Title: PCYT2 – Phosphate cytidylyltransferase 2, ethanolamine in Chlorocebus sabaeus

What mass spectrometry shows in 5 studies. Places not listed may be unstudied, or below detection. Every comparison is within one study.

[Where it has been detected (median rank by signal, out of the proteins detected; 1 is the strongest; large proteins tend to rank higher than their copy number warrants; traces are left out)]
Vero E6 cells (Chlorocebus sabaeus with Severe acute respiratory syndrome coronavirus 2); rank 980 of 4300 (4 studies, 760 to 1600)
Vero E6 cells; rank 1100 of 5100 (2 studies)
COS-7 cells; rank 4200 of 7900 (1 study)